Polar metabolites identified in wild-type Saccharomyces cerevisiae cells

Budding yeast carrying wild-type histone H3 were grown in synthetic complete medium. The washed cells were extracted with cold 80% methanol, and the small polar molecules were analysed by hydrophilic-interaction liquid chromatography with mass spectrometry. The strain serves as the reference in a study on how the copper-reducing activity of histone H3, which produces cuprous ions, affects iron-sulfur cluster metabolism.

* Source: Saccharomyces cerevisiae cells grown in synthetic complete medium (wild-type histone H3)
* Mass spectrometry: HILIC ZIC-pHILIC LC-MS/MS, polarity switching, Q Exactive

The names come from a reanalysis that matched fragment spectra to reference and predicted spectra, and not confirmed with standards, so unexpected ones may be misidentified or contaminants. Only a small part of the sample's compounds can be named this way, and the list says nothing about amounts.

* 5'-Methylthioadenosine
* Arginine
* Argininosuccinic acid
* Citrulline
* Coenzyme A
* gamma-Glutamylcysteine
* Glu-Gly
* Glutamic acid
* Glutamine
* Histidine
* Histidinol
* Kynurenine
* Methionine
* Methionine sulfoxide
* N-Acetylglutamic acid
* N-Acetylhistidine
* N-Acetylputrescine
* N-Methyllysine
* N-Monomethylarginine
* Nicotinamide riboside
* Phenylalanine
* Proline
* Pseudouridine
* S-Adenosylhomocysteine
* S-Adenosylmethionine
* Tyrosine
* Val-Glu

Several intermediates of the methionine cycle and its salvage branch were identified: methionine, S-adenosylmethionine, S-adenosylhomocysteine and 5'-methylthioadenosine. Arginine biosynthesis is also represented by N-acetylglutamate, citrulline, argininosuccinate and arginine, along with gamma-glutamylcysteine, the first intermediate in glutathione synthesis. Names come from matching fragment spectra to libraries, so this is a short, unranked list that leaves out many major metabolites.